**Mus musculus Vwa1 (von Willebrand factor A domain-containing protein 1) [Q8R2Z5]**

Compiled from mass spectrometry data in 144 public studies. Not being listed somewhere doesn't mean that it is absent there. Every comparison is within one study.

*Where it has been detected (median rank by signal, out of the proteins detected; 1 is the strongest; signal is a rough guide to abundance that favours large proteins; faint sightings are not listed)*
  cerebral microvessels	#47 of 2300 (1 study)
  peripheral nerve	#74 of 2900 (1 study)
  sciatic nerve	#270 of 5500 (6 studies, 130 to 320)
  dorsal root ganglion	#850 of 7900 (3 studies, 420 to 2200)
  aortic root	#590 of 2400 (1 study)
  aortic arch	#570 of 1700 (1 study)
  thoracic aorta	#1300 of 7900 (1 study)
  superior mesenteric artery	#800 of 2400 (1 study)
  small mesenteric artery	#720 of 1100 (1 study)
  skin	#1200 of 2600 (1 study)
  lung fibroblasts	#2000 of 7100 (1 study)
  aorta	#1400 of 3600 (5 studies, 740 to 3100)
  soleus muscle	#1800 of 4900 (4 studies, 1200 to 2700)
  heart left ventricle	#1600 of 3700 (2 studies, 1200 to 2000)
  gonadal adipose tissue	#2100 of 6400 (1 study)
  stomach	#2400 of 7700 (3 studies, 2200 to 5100)
  gastrocnemius muscle	#1800 of 4100 (3 studies, 1300 to 2600)
  subcutaneous white adipose tissue	#2400 of 7100 (2 studies, 2300 to 2500)
  cerebrospinal fluid	#1300 of 1900 (3 studies, 960 to 1300)
  heart	#1800 of 4000 (22 studies, middle half 1500 to 2000)
  colon	#2300 of 6100 (6 studies, 1100 to 4800)
  spinal cord	#2200 of 5300 (2 studies, 2100 to 2200)
  muscle	#1800 of 3500 (2 studies, 1500 to 2200)
  adipose tissue	#2500 of 6500 (1 study)
  epididymal white adipose tissue	#2400 of 5500 (4 studies, 1300 to 2900)
  prostate	#1800 of 3100 (2 studies, 1700 to 1800)
  visceral adipose tissue	#3100 of 8700 (1 study)
  back skin	#2000 of 3600 (1 study)
  jejunum	#2500 of 5400 (3 studies, 1600 to 4400)
  brown adipose tissue	#2600 of 6000 (5 studies, 2400 to 3000)
  right ventricle	#2400 of 4900 (3 studies, 1600 to 3000)
  skeletal muscle	#2100 of 3800 (6 studies, 1800 to 4800)
  glomerulus	#2700 of 6100 (3 studies, 2500 to 2800)
  hypothalamus	#2800 of 6300 (3 studies, 2700 to 3400)
  heart infarct border zone	#2000 of 2900 (1 study)
  left ventricle	#2500 of 4900 (4 studies, 1600 to 3200)
  brain endothelial cells	#2700 of 5500 (3 studies, 1300 to 3000)
  quadriceps muscle	#2400 of 4200 (2 studies, 2000 to 2700)
  ileum	#2900 of 6100 (1 study)
  spleen	#3100 of 7100 (6 studies, 1000 to 4700)
  cecum	#2400 of 4200 (1 study)
  circle of Willis	#2300 of 4000 (1 study)
  tendon	#2200 of 3600 (1 study)
  sublingual gland	#2300 of 3900 (1 study)
  muscle-tendon junction	#2200 of 3400 (1 study)
  submandibular gland	#2400 of 3900 (1 study)
  right atrium	#2900 of 5500 (2 studies, 2000 to 3700)
  cardiomyocytes	#2900 of 5500 (1 study)
  left atrium	#2900 of 5300 (2 studies, 2100 to 3800)
  subcutaneous adipose tissue	#3800 of 8700 (1 study)
  testis	#3700 of 8400 (3 studies, 3500 to 5200)
  proximal colon	#3200 of 5900 (1 study)
  small intestine	#3200 of 6000 (2 studies, 2900 to 3500)
  nucleus pulposus	#2800 of 4300 (1 study)
  cerebral cortex	#3600 of 7100 (4 studies, 3000 to 4600)
  pancreas	#3700 of 7400 (2 studies, 3600 to 3800)
  large intestine	#3800 of 7300 (1 study)
  brain	#3700 of 6700 (12 studies, middle half 3400 to 4100)
  hippocampus	#3700 of 6700 (8 studies, middle half 3300 to 4400)
  striatum	#3100 of 4500 (1 study)
  distal colon	#3700 of 6000 (1 study)
  thalamus	#4500 of 8800 (1 study)
  prefrontal cortex	#3800 of 6200 (1 study)
  paw skin	#4100 of 6900 (2 studies, 4100 to 4200)
  cerebellum	#4000 of 6500 (2 studies, 3800 to 4300)
  ovary	#4200 of 6900 (2 studies, 3900 to 4500)
  intestine	#4500 of 8000 (1 study)
  kidney	#3900 of 5900 (5 studies, 2400 to 6800)
  thymus	#4900 of 7900 (2 studies, 4800 to 5100)
  hippocampal graft (Homo sapiens with Mus musculus)	#5100 of 7600 (1 study)

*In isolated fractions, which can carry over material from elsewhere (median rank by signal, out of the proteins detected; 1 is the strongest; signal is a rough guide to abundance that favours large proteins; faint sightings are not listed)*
  Matrigel, extracellular matrix	#90 of 460 (1 study)
  Engelbreth-Holm-Swarm sarcoma, extracellular matrix	#190 of 1600 (1 study)
  prostate dorsolateral lobe, extracellular matrix	#220 of 1200 (1 study)
  brain microvessels, microvascular fragments	#1800 of 9100 (1 study)

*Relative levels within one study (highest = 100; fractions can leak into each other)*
  heart 100, gonadal adipose tissue 80, stomach 71, skeletal muscle 64, down to lung 27
  sciatic nerve 100, dorsal root ganglion 49, dorsal spinal cord 4, paw skin 3

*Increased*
  T-cadherin siRNA vs control siRNA, in C2C12 mouse myotubes: 1.6× (n=4)
  treated vs untreated, in distal colon of mice: 2× (n=8)
  CYLD-deficient vs wild-type, day 3 of reprogramming, in mouse embryonic fibroblasts and early iPSC colonies during reprogramming with Yamanaka factors: 2.1× (n=3)
  CYLD-deficient vs wild-type, day 4 of reprogramming, in mouse embryonic fibroblasts and early iPSC colonies during reprogramming with Yamanaka factors: 2.6× (n=3)
  day 3 vs day 0 of reprogramming, wild-type, in mouse embryonic fibroblasts and early iPSC colonies during reprogramming with Yamanaka factors: quantified only in WT day 3 (n=3)
  heterozygous Chchd10 mutant knock-in vs wild type, in heart tissue of mice: 1.4× (n=4)
  aged (24 months) vs young (2 months), in decellularized extracellular matrix of heart tissue from mice: 1.6× (n=3)
  liver-specific Uox knockout vs control, in kidney of mice with hepatocyte-specific Uox deletion and control mice: 1.8× (n=6)
  bleomycin (21 days) vs PBS, in wild type, in lung of adult C57BL/6J mice: 1.5× (n=3)
  14-week-old vs 4-week-old females, in sciatic nerve of C57BL/6J mice: 1.6× (n=3)
  old vs young, in back skin of mice: 1.4× (n=4)
  4 weeks vs 1 week of age, in spleen of C57BL/6J mice: 1.5× (n=10)
  PolgA mtDNA mutator vs wild type, both sedentary, in striatum of 30-week-old male mice: 1.3× (n=4)
  PolgA mtDNA mutator vs wild type, both with voluntary wheel running, in striatum of 30-week-old male mice: 1.3× (n=4)

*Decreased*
  high-fat diet vs normal chow diet, in aorta arch of adult male Ldlr-/- mice: 1.7× (n=5)
  DSS colitis day 80 vs healthy, in decellularized extracellular matrix of colon from mice: 6.5× (n=5)
  wild-type Citrobacter rodentium infection vs uninfected, in intestinal epithelial cells isolated from the colon of mice: 1.6× (n=2)
  32 °C vs 37 °C, both in 350 mOsm/l medium, in quiescent primary lung fibroblasts from mice, grown to confluence in culture: 1.4× (n=2)

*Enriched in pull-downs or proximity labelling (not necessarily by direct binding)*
  HOXA5 pull-down vs IgG control, in chromatin immunoprecipitates from formaldehyde-crosslinked lung of C57BL/6N mice: quantified only in HOXA5 (n=4)

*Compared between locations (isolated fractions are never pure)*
  brain capillary fraction vs whole brain lysate, in Mus musculus: 14× higher (n=4)
  isolated brain endothelial cells vs full brain tissue, in Mus musculus: 55× higher (n=4)
  dorsal spinal cord vs dorsal root ganglia, in Mus musculus: 13× lower (n=6)
  kidney vs liver, ZT4, in Mus musculus nuclear extract: quantified only in Kidney ZT4 (n=3)
  kidney vs liver, ZT7, in Mus musculus nuclear extract: quantified only in Kidney ZT7 (n=3)